Whole-cell proteome of human HEK293 cells expressing USP30-APEX2 after CCCP and vehicle treatment (rows 1–247 of 6426)

Human embryonic kidney HEK293 cells expressing the mitochondrial outer-membrane deubiquitinase USP30 fused to the engineered peroxidase APEX2 were treated for 5.5 hours with CCCP plus DMSO vehicle. CCCP is a protonophore that collapses the mitochondrial membrane potential and triggers PINK1–Parkin-driven ubiquitination of mitochondrial outer-membrane proteins, a process that USP30 opposes. This sample is the whole-cell lysate taken without proximity labelling, and serves as a baseline for the labelling-based workflow.

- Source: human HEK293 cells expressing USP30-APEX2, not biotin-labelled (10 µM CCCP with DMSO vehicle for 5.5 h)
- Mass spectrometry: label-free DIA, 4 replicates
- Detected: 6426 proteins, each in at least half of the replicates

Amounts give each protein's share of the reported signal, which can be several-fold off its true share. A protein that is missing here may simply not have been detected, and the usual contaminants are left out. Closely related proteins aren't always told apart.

1. EEF1A2 Elongation factor 1-alpha 2 [Q05639] | 2.6%
2. H2BC12 Histone H2B type 1-K [O60814] | 2.4%
3. H2AX Histone H2AX [P16104] | 1.9%
4. GAPDH Glyceraldehyde-3-phosphate dehydrogenase [P04406] | 1.6%
5. ACTB Actin, cytoplasmic 1 [P60709] | 1.4%
6. H3-7 Histone H3-7 [Q5TEC6] | 1.4%
7. H4C1 Histone H4 [P62805] | 1.3%
8. TUBA1A Tubulin alpha-1A chain [Q71U36] | 1.3%
9. H1-2 Histone H1.2 [P16403] | 1.1%
10. TUBA4A Tubulin alpha-4A chain [P68366] | 0.99%
11. HSP90AB1 Heat shock protein HSP 90-beta [P08238] | 0.87%
12. EEF1A1/EEF1A1P5 Elongation factor 1-alpha 1 [P68104] | 0.76%
13. HSPA1A/HSPA1B Heat shock 70 kDa protein 1A [P0DMV8] | 0.74%
14. HSPA8 Heat shock cognate 71 kDa protein [P11142] | 0.64%
15. ENO1 Alpha-enolase [P06733] | 0.63%
16. H2AC7 Histone H2A type 1-D [P20671] | 0.63%
17. RAN GTP-binding nuclear protein Ran [P62826] | 0.56%
18. TUBB Tubulin beta chain [P07437] | 0.55%
19. LDHB L-lactate dehydrogenase B chain [P07195] | 0.54%
20. PKM Pyruvate kinase PKM [P14618] | 0.52%
21. PTMA Prothymosin alpha [P06454] | 0.51%
22. PRDX1 Peroxiredoxin-1 [Q06830] | 0.48%
23. ALDOA Fructose-bisphosphate aldolase A [P04075] | 0.47%
24. EEF2 Elongation factor 2 [P13639] | 0.45%
25. YWHAE 14-3-3 protein epsilon [P62258] | 0.44%
26. HSPA6 Heat shock 70 kDa protein 6 [P17066] | 0.42%
27. LDHA L-lactate dehydrogenase A chain [P00338] | 0.41%
28. PFN1 Profilin-1 [P07737] | 0.39%
29. HSPA1L Heat shock 70 kDa protein 1-like [P34931] | 0.39%
30. HSPD1 60 kDa heat shock protein, mitochondrial [P10809] | 0.39%
31. EIF5A Eukaryotic translation initiation factor 5A-1 [P63241] | 0.35%
32. HSPE1 10 kDa heat shock protein, mitochondrial [P61604] | 0.34%
33. HNRNPA2B1 Heterogeneous nuclear ribonucleoproteins A2/B1 [P22626] | 0.33%
34. TPI1 Triosephosphate isomerase [P60174] | 0.31%
35. EIF4A1 Eukaryotic initiation factor 4A-I [P60842] | 0.29%
36. PGK1 Phosphoglycerate kinase 1 [P00558] | 0.28%
37. NME1 Nucleoside diphosphate kinase A [P15531] | 0.28%
38. SLC25A5 ADP/ATP translocase 2 [P05141] | 0.28%
39. PGAM1 Phosphoglycerate mutase 1 [P18669] | 0.26%
40. HNRNPA1 Heterogeneous nuclear ribonucleoprotein A1 [P09651] | 0.26%
41. TUBB4A Tubulin beta-4A chain [P04350] | 0.25%
42. SFPQ Splicing factor, proline- and glutamine-rich [P23246] | 0.24%
43. ATP5F1A ATP synthase F(1) complex subunit alpha, mitochondrial [P25705] | 0.24%
44. RPS8 Small ribosomal subunit protein eS8 [P62241] | 0.23%
45. NPM1 Nucleophosmin [P06748] | 0.23%
46. RPL27A Large ribosomal subunit protein uL15 [P46776] | 0.23%
47. CKB Creatine kinase B-type [P12277] | 0.22%
48. CCT8 T-complex protein 1 subunit theta [P50990] | 0.22%
49. HNRNPU Heterogeneous nuclear ribonucleoprotein U [Q00839] | 0.22%
50. HNRNPC Heterogeneous nuclear ribonucleoproteins C1/C2 [P07910] | 0.22%
51. H3-3A Histone H3.3 [P84243] | 0.21%
52. PRDX2 Peroxiredoxin-2 [P32119] | 0.2%
53. PARK7 Parkinson disease protein 7 [Q99497] | 0.2%
54. RPL13 Large ribosomal subunit protein eL13 [P26373] | 0.2%
55. RPS25 Small ribosomal subunit protein eS25 [P62851] | 0.19%
56. PPIA Peptidyl-prolyl cis-trans isomerase A [P62937] | 0.19%
57. RPS6 Small ribosomal subunit protein eS6 [P62753] | 0.19%
58. RPS3A Small ribosomal subunit protein eS1 [P61247] | 0.19%
59. APRT Adenine phosphoribosyltransferase [P07741] | 0.19%
60. RPS3 Small ribosomal subunit protein uS3 [P23396] | 0.19%
61. RPS4X Small ribosomal subunit protein eS4, X isoform [P62701] | 0.18%
62. HNRNPK Heterogeneous nuclear ribonucleoprotein K [P61978] | 0.18%
63. IGF2R Cation-independent mannose-6-phosphate receptor [P11717] | 0.18%
64. RPS18 Small ribosomal subunit protein uS13 [P62269] | 0.17%
65. NCL Nucleolin [P19338] | 0.17%
66. RACK1 Small ribosomal subunit protein RACK1 [P63244] | 0.17%
67. RPL11 Large ribosomal subunit protein uL5 [P62913] | 0.17%
68. HSP90B1 Endoplasmin [P14625] | 0.17%
69. ATP5F1B ATP synthase F(1) complex subunit beta, mitochondrial [P06576] | 0.16%
70. RPSA Small ribosomal subunit protein uS2 [P08865] | 0.16%
71. PEBP1 Phosphatidylethanolamine-binding protein 1 [P30086] | 0.16%
72. RPS19 Small ribosomal subunit protein eS19 [P39019] | 0.16%
73. PRDX3 Thioredoxin-dependent peroxide reductase, mitochondrial [P30048] | 0.16%
74. HSP90AA1 Heat shock protein HSP 90-alpha [P07900] | 0.16%
75. RPL34 Large ribosomal subunit protein eL34 [P49207] | 0.16%
76. CFL1 Cofilin-1 [P23528] | 0.16%
77. FAU Ubiquitin-like FUBI-ribosomal protein eS30 fusion protein [P62861] | 0.16%
78. RPL12 Large ribosomal subunit protein uL11 [P30050] | 0.15%
79. RPL7A Large ribosomal subunit protein eL8 [P62424] | 0.15%
80. RPL8 Large ribosomal subunit protein uL2 [P62917] | 0.15%
81. HNRNPD Heterogeneous nuclear ribonucleoprotein D0 [Q14103] | 0.15%
82. PCNA Proliferating cell nuclear antigen [P12004] | 0.15%
83. GSTP1 Glutathione S-transferase P [P09211] | 0.15%
84. RPS7 Small ribosomal subunit protein eS7 [P62081] | 0.15%
85. HUWE1 E3 ubiquitin-protein ligase HUWE1 [Q7Z6Z7] | 0.15%
86. MDH2 Malate dehydrogenase, mitochondrial [P40926] | 0.14%
87. YWHAZ 14-3-3 protein zeta/delta [P63104] | 0.14%
88. RPL23 Large ribosomal subunit protein uL14 [P62829] | 0.14%
89. RPL19 Large ribosomal subunit protein eL19 [P84098] | 0.14%
90. SUMO2 Small ubiquitin-related modifier 2 [P61956] | 0.14%
91. GSTO1 Glutathione S-transferase omega-1 [P78417] | 0.14%
92. RPL35 Large ribosomal subunit protein uL29 [P42766] | 0.14%
93. TKT Transketolase [P29401] | 0.14%
94. RPS12 Small ribosomal subunit protein eS12 [P25398] | 0.14%
95. RPL28 Large ribosomal subunit protein eL28 [P46779] | 0.14%
96. UCHL1 Ubiquitin carboxyl-terminal hydrolase isozyme L1 [P09936] | 0.14%
97. VIM Vimentin [P08670] | 0.14%
98. HINT1 Adenosine 5'-monophosphoramidase HINT1 [P49773] | 0.13%
99. PLS3 Plastin-3 [P13797] | 0.13%
100. PDIA3 Protein disulfide-isomerase A3 [P30101] | 0.13%
101. RPS9 Small ribosomal subunit protein uS4 [P46781] | 0.13%
102. PPIB Peptidyl-prolyl cis-trans isomerase B [P23284] | 0.13%
103. YWHAH 14-3-3 protein eta [Q04917] | 0.13%
104. CALM1/CALM2/CALM3 Calmodulin-1 [P0DP23] | 0.13%
105. RPS15A Small ribosomal subunit protein uS8 [P62244] | 0.13%
106. RPS14 Small ribosomal subunit protein uS11 [P62263] | 0.13%
107. TALDO1 Transaldolase [P37837] | 0.13%
108. RPL6 Large ribosomal subunit protein eL6 [Q02878] | 0.13%
109. RPL4 Large ribosomal subunit protein uL4 [P36578] | 0.13%
110. RPL22 Large ribosomal subunit protein eL22 [P35268] | 0.13%
111. PHGDH D-3-phosphoglycerate dehydrogenase [O43175] | 0.13%
112. PHB2 Prohibitin-2 [Q99623] | 0.13%
113. XRCC6 X-ray repair cross-complementing protein 6 [P12956] | 0.13%
114. GPI Glucose-6-phosphate isomerase [P06744] | 0.12%
115. UBA1 Ubiquitin-like modifier-activating enzyme 1 [P22314] | 0.12%
116. PRDX6 Peroxiredoxin-6 [P30041] | 0.12%
117. RPS2 Small ribosomal subunit protein uS5 [P15880] | 0.12%
118. RPL14 Large ribosomal subunit protein eL14 [P50914] | 0.12%
119. TUBB4B Tubulin beta-4B chain [P68371] | 0.12%
120. RPS10 Small ribosomal subunit protein eS10 [P46783] | 0.12%
121. CCT4 T-complex protein 1 subunit delta [P50991] | 0.12%
122. PCBP2 Poly(rC)-binding protein 2 [Q15366] | 0.12%
123. RPL7 Large ribosomal subunit protein uL30 [P18124] | 0.12%
124. RPL38 Large ribosomal subunit protein eL38 [P63173] | 0.12%
125. C1QBP Complement component 1 Q subcomponent-binding protein, mitochondrial [Q07021] | 0.12%
126. PA2G4 Proliferation-associated protein 2G4 [Q9UQ80] | 0.12%
127. RPS11 Small ribosomal subunit protein uS17 [P62280] | 0.12%
128. NASP Nuclear autoantigenic sperm protein [P49321] | 0.12%
129. HNRNPR Heterogeneous nuclear ribonucleoprotein R [O43390] | 0.12%
130. CCT3 T-complex protein 1 subunit gamma [P49368] | 0.12%
131. TAGLN2 Transgelin-2 [P37802] | 0.12%
132. HNRNPH1 Heterogeneous nuclear ribonucleoprotein H [P31943] | 0.12%
133. RPL17 Large ribosomal subunit protein uL22 [P18621] | 0.12%
134. HSPA9 Stress-70 protein, mitochondrial [P38646] | 0.12%
135. GLRX3 Glutaredoxin-3 [O76003] | 0.12%
136. RPS16 Small ribosomal subunit protein uS9 [P62249] | 0.11%
137. MDH1 Malate dehydrogenase, cytoplasmic [P40925] | 0.11%
138. RPLP2 Large ribosomal subunit protein P2 [P05387] | 0.11%
139. SRSF4 Serine/arginine-rich splicing factor 4 [Q08170] | 0.11%
140. YWHAB 14-3-3 protein beta/alpha [P31946] | 0.11%
141. RPL30 Large ribosomal subunit protein eL30 [P62888] | 0.11%
142. AHCY Adenosylhomocysteinase [P23526] | 0.11%
143. RPS28 Small ribosomal subunit protein eS28 [P62857] | 0.11%
144. TBCA Tubulin-specific chaperone A [O75347] | 0.11%
145. H1-4 Histone H1.4 [P10412] | 0.11%
146. NME2 Nucleoside diphosphate kinase B [P22392] | 0.11%
147. RPS13 Small ribosomal subunit protein uS15 [P62277] | 0.11%
148. RPL10A Large ribosomal subunit protein uL1 [P62906] | 0.11%
149. HNRNPM Heterogeneous nuclear ribonucleoprotein M [P52272] | 0.11%
150. DDX5 Probable ATP-dependent RNA helicase DDX5 [P17844] | 0.11%
151. RPL23A Large ribosomal subunit protein uL23 [P62750] | 0.11%
152. SERBP1 SERPINE1 mRNA-binding protein 1 [Q8NC51] | 0.11%
153. RPL10 Large ribosomal subunit protein uL16 [P27635] | 0.11%
154. RPS23 Small ribosomal subunit protein uS12 [P62266] | 0.11%
155. SRSF1 Serine/arginine-rich splicing factor 1 [Q07955] | 0.1%
156. FASN Fatty acid synthase [P49327] | 0.1%
157. NONO Non-POU domain-containing octamer-binding protein [Q15233] | 0.1%
158. MIF Macrophage migration inhibitory factor [P14174] | 0.1%
159. PABPC1 Polyadenylate-binding protein 1 [P11940] | 0.1%
160. SOD1 Superoxide dismutase [Cu-Zn] [P00441] | 0.099%
161. RPL26 Large ribosomal subunit protein uL24 [P61254] | 0.099%
162. ATP5MG ATP synthase F(0) complex subunit g, mitochondrial [O75964] | 0.098%
163. SET Protein SET [Q01105] | 0.097%
164. VDAC2 Non-selective voltage-gated ion channel VDAC2 [P45880] | 0.097%
165. ATP5MF ATP synthase F(0) complex subunit f, mitochondrial [P56134] | 0.097%
166. PGD 6-phosphogluconate dehydrogenase, decarboxylating [P52209] | 0.097%
167. RPLP0 Large ribosomal subunit protein uL10 [P05388] | 0.096%
168. GLO1 Lactoylglutathione lyase [Q04760] | 0.096%
169. RPL32 Large ribosomal subunit protein eL32 [P62910] | 0.096%
170. KPNB1 Importin subunit beta-1 [Q14974] | 0.096%
171. SNRPD3 Small nuclear ribonucleoprotein Sm D3 [P62318] | 0.095%
172. CANX Calnexin [P27824] | 0.095%
173. MSN Moesin [P26038] | 0.095%
174. RPL18 Large ribosomal subunit protein eL18 [Q07020] | 0.095%
175. CSE1L Exportin-2 [P55060] | 0.095%
176. TXN Thioredoxin [P10599] | 0.094%
177. MTHFD1 C-1-tetrahydrofolate synthase, cytoplasmic [P11586] | 0.094%
178. RPS20 Small ribosomal subunit protein uS10 [P60866] | 0.094%
179. EEF1G Elongation factor 1-gamma [P26641] | 0.094%
180. RPL5 Large ribosomal subunit protein uL18 [P46777] | 0.094%
181. ANP32A Acidic leucine-rich nuclear phosphoprotein 32 family member A [P39687] | 0.093%
182. HNRNPAB Heterogeneous nuclear ribonucleoprotein A/B [Q99729] | 0.093%
183. STMN1 Stathmin [P16949] | 0.092%
184. VCP Transitional endoplasmic reticulum ATPase [P55072] | 0.092%
185. RPL31 Large ribosomal subunit protein eL31 [P62899] | 0.091%
186. TUFM Elongation factor Tu, mitochondrial [P49411] | 0.091%
187. RPL27 Large ribosomal subunit protein eL27 [P61353] | 0.091%
188. H2AZ1/H2AZ2 Histone H2A.Z [P0C0S5] | 0.091%
189. SRSF2 Serine/arginine-rich splicing factor 2 [Q01130] | 0.091%
190. POLD1 DNA polymerase delta catalytic subunit [P28340] | 0.091%
191. SHMT2 Serine hydroxymethyltransferase, mitochondrial [P34897] | 0.09%
192. CALR Calreticulin [P27797] | 0.089%
193. PHB1 Prohibitin 1 [P35232] | 0.089%
194. CCT6A T-complex protein 1 subunit zeta [P40227] | 0.088%
195. ILF2 Interleukin enhancer-binding factor 2 [Q12905] | 0.088%
196. RPL35A Large ribosomal subunit protein eL33 [P18077] | 0.088%
197. LMNB1 Lamin-B1 [P20700] | 0.088%
198. RPL3 Large ribosomal subunit protein uL3 [P39023] | 0.087%
199. PARP1 Poly [ADP-ribose] polymerase 1 [P09874] | 0.086%
200. RPS5 Small ribosomal subunit protein uS7 [P46782] | 0.086%
201. NUDC Nuclear migration protein nudC [Q9Y266] | 0.086%
202. SRSF7 Serine/arginine-rich splicing factor 7 [Q16629] | 0.085%
203. CCT2 T-complex protein 1 subunit beta [P78371] | 0.084%
204. FKBP1A Peptidyl-prolyl cis-trans isomerase FKBP1A [P62942] | 0.084%
205. RHOA Transforming protein RhoA [P61586] | 0.083%
206. EIF3G Eukaryotic translation initiation factor 3 subunit G [O75821] | 0.083%
207. RPL9 Large ribosomal subunit protein uL6 [P32969] | 0.083%
208. HNRNPF Heterogeneous nuclear ribonucleoprotein F [P52597] | 0.082%
209. SNRPB Small nuclear ribonucleoprotein-associated proteins B and B' [P14678] | 0.08%
210. SNRPE Small nuclear ribonucleoprotein E [P62304] | 0.08%
211. PDIA4 Protein disulfide-isomerase A4 [P13667] | 0.08%
212. XRCC5 X-ray repair cross-complementing protein 5 [P13010] | 0.078%
213. MYH9 Myosin-9 [P35579] | 0.077%
214. SRSF3 Serine/arginine-rich splicing factor 3 [P84103] | 0.076%
215. STIP1 Stress-induced-phosphoprotein 1 [P31948] | 0.076%
216. PAICS Bifunctional phosphoribosylaminoimidazole carboxylase/phosphoribosylaminoimidazole succinocarboxamide synthetase [P22234] | 0.076%
217. RPL36 Large ribosomal subunit protein eL36 [Q9Y3U8] | 0.076%
218. GANAB Neutral alpha-glucosidase AB [Q14697] | 0.075%
219. IMPDH2 Inosine-5'-monophosphate dehydrogenase 2 [P12268] | 0.074%
220. TCP1 T-complex protein 1 subunit alpha [P17987] | 0.073%
221. ARF1 ADP-ribosylation factor 1 [P84077] | 0.073%
222. HNRNPDL Heterogeneous nuclear ribonucleoprotein D-like [O14979] | 0.073%
223. PTBP1 Polypyrimidine tract-binding protein 1 [P26599] | 0.073%
224. EEF1B2 Elongation factor 1-beta [P24534] | 0.073%
225. ARHGDIA Rho GDP-dissociation inhibitor 1 [P52565] | 0.073%
226. RANBP1 Ran-specific GTPase-activating protein [P43487] | 0.073%
227. ILF3 Interleukin enhancer-binding factor 3 [Q12906] | 0.073%
228. KATNA1 Katanin p60 ATPase-containing subunit A1 [O75449] | 0.072%
229. YBX1 Y-box-binding protein 1 [P67809] | 0.072%
230. KATNAL2 Katanin p60 ATPase-containing subunit A-like 2 [Q8IYT4] | 0.072%
231. CYCS Cytochrome c [P99999] | 0.072%
232. PSMA1 Proteasome subunit alpha type-1 [P25786] | 0.072%
233. VDAC1 Non-selective voltage-gated ion channel VDAC1 [P21796] | 0.071%
234. HNRNPL Heterogeneous nuclear ribonucleoprotein L [P14866] | 0.071%
235. KHSRP Far upstream element-binding protein 2 [Q92945] | 0.071%
236. TPM4 Tropomyosin alpha-4 chain [P67936] | 0.07%
237. DDX39B Spliceosome RNA helicase DDX39B [Q13838] | 0.07%
238. GRHPR Glyoxylate reductase/hydroxypyruvate reductase [Q9UBQ7] | 0.07%
239. RPL29 Large ribosomal subunit protein eL29 [P47914] | 0.07%
240. ANXA5 Annexin A5 [P08758] | 0.07%
241. ATP5MC2 ATP synthase F(0) complex subunit C2, mitochondrial [Q06055] | 0.07%
242. GDI2 Rab GDP dissociation inhibitor beta [P50395] | 0.069%
243. CLTC Clathrin heavy chain 1 [Q00610] | 0.068%
244. PCBP1 Poly(rC)-binding protein 1 [Q15365] | 0.068%
245. FUS RNA-binding protein FUS [P35637] | 0.068%
246. GOT2 Aspartate aminotransferase, mitochondrial [P00505] | 0.068%
247. TUBB6 Tubulin beta-6 chain [Q9BUF5] | 0.067%

Histones, translation elongation factors, tubulins, glycolytic enzymes such as GAPDH, enolase and pyruvate kinase, and cytosolic chaperones make up the most abundant proteins, as expected for a proliferating cell line. The stress-inducible chaperones HSPA1A/HSPA1B and HSPA6 rank among the most abundant proteins, which fits cells under mitochondrial uncoupling stress.